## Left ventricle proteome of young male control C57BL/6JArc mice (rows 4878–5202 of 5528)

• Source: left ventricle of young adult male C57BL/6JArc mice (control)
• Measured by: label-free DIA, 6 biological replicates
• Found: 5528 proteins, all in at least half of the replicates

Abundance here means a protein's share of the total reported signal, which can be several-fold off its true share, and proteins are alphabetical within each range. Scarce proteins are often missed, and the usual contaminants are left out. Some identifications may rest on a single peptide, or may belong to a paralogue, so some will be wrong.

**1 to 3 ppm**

• Abhd4
• Abra
• Abtb2
• Acbd6
• Acsl3
• Acsl5
• Adcy9
• Add2
• Adgrl2
• Adissp
• Agfg2
• Agtpbp1
• Ahcyl2
• Akap5
• Akap7
• Akap8
• Akap8l
• Aldh18a1
• Aldh1a7
• Alg2
• Ampd2
• Ano1
• Apbb1ip
• Arfrp1
• Arhgap12
• Arhgap26
• Arl2bp
• Arl6
• Arl6ip1
• Asb13
• Asb14
• Asb15
• Atg4b
• Atp6v0a2
• Auts2
• Birc2
• Bnip3l
• Bpnt2
• Brd4
• Btd
• Bud31
• C1qa
• C1qb
• C1s1
• Calcrl
• Camk2b
• Casp7
• Casz1
• Ccdc40
• Ccdc43
• Ccdc69
• Cdc40
• Cdk2
• Cdkn2aip
• Cep68
• Cep85l
• Cfap20
• Cfap210
• Cfap58
• Cfdp1
• Cherp
• Chlsn
• Chrm2
• Cln5
• Cmtm6
• Cnot2
• Cnot3
• Coa8
• Cpsf2
• Crlf3
• Ctcf
• Ctdp1
• Cttnbp2nl
• Cul4b
• Cul7
• Cux1
• Cyp2b10
• Cyria
• Dbh
• Dbn1
• Decr2
• Dgat1
• Dgat2
• Dhps
• Dhx36
• Dnajc9
• Dnal4
• Dpp4
• Dvl3
• Ednra
• Ehbp1
• Eipr1
• Eloa
• Elp3
• Emilin2
• Enpp3
• Eps8
• Exosc1
• Exosc10
• Exosc4
• F13b
• Fam25a
• Fastkd5
• Fbxo4
• Fgfr1op2
• Flcn
• Foxo3
• Galc
• Gamt
• Gas6
• Gbp3
• Gbp5
• Gcc2
• Gng2
• Gpat4
• Gpr157
• Gtf2a1
• Gtpbp4
• H2-T23
• Habp4
• Hdac1
• Hdac11
• Heatr5a
• Hgh1
• Homer3
• Idua
• Ifi204
• Igf2bp2
• Jmy
• Jpt2
• Kcnk3
• Kdr
• Kif14
• Klhl21
• Las1l
• Lbh
• Letmd1
• Lgals3
• Lig3
• Llgl1
• Ltn1
• Lysmd2
• Lyz2
• Maged1
• Man2a1
• Man2b2
• Masp1
• Mast4
• Mettl16
• Mfap1a/Mfap1b
• Mgme1
• Mgrn1
• Mid1ip1
• Mon1a
• Mrs2
• Mtfr1
• Mthfs
• Mtmr6
• Mup20
• Myd88
• Myo3b
• Naaa
• Narf
• Nat9
• Ncam1
• Ndc1
• Nme6
• Nop16
• Nostrin
• Nova2
• Nsun6
• Ntan1
• Ntn1
• Nudt15
• Nup210
• Nup37
• Nxf1
• Ocrl
• Ogfod3
• Oxct2b/Oxct2a
• Ig kappa chain V-II region 7S34.1 (P01630)
• Ig kappa chain V-III region PC 2154 (P01674)
• Ig heavy chain V region MOPC 47A (P01786)
• P2rx4
• P3h1
• Pacs2
• Pafah2
• Papss1
• Patl1
• Pbx1
• Pcid2
• Pcif1
• Peak1
• Pes1
• Pex11g
• Pex12
• Pex13
• Pih1d1
• Pip4p1
• Pja2
• Plcb1
• Plekhb2
• Plscr4
• Pno1
• Poglut3
• Pold2
• Ppfibp2
• Ppig
• Ppm1j
• Ppp1r13b
• Ppp1r21
• Ppp1r8
• Ppp1r9b
• Ppp4c
• Ppp4r1
• Ppt2
• Prkce
• Ptgr1
• Ptpn6
• Pum2
• Pvalb
• Pxk
• Pyroxd1
• Uncharacterized protein C1orf50 homolog (Q5EBG8)
• Rab23
• Ranbp10
• Ranbp9
• Rangrf
• Rapgef3
• Rbm26
• Rbsn
• Rdh10
• Rft1
• Rgcc
• Rgs10
• Rgs6
• Rmc1
• Rnf126
• Rogdi
• Rpap1
• Rps6ka2
• Rrs1
• Rusf1
• Ryr1
• S100a8
• Safb2
• Saysd1
• Sbf2
• Scarb1
• Scyl1
• Selenom
• Selenop
• Septin6
• Sh2d4a
• Sh2d4b
• Sh3bgrl2
• Sil1
• Slc25a26
• Slc39a14
• Slco3a1
• Smcr8
• Smg8
• Snx7
• Sort1
• Spp2
• Srgap2
• Srrm1
• Stag1
• Stk25
• Stmp1
• Stxbp5
• Sugp2
• Supt6h
• Surf6
• Svip
• Synrg
• Syp
• Tab1
• Tanc1
• Tango6
• Tax1bp1
• Tdrkh
• Tfeb
• Thg1l
• Thoc1
• Tmbim1
• Tmem129
• Tmem141
• Tmem214
• Tmem245
• Tmem41a
• Tnrc6b
• Tns3
• Tomm7
• Tor1b
• Traf2
• Trim12a
• Trim63
• Tsc1
• Tsc22d2
• Tspan4
• Tspan7
• Ube3b
• Ubtd1
• Ugt1a7
• Unc45a
• Usp25
• Vezt
• Vps26c
• Vps37a
• Wdr12
• Wdr18
• Wdr20
• Wdtc1
• Wnk2
• Xab2
• Ybx2
• Ythdf2
• Yy1
• Zc2hc1a
• Zcchc8
• Zer1
• Znf638
• Znfx1
• Zng1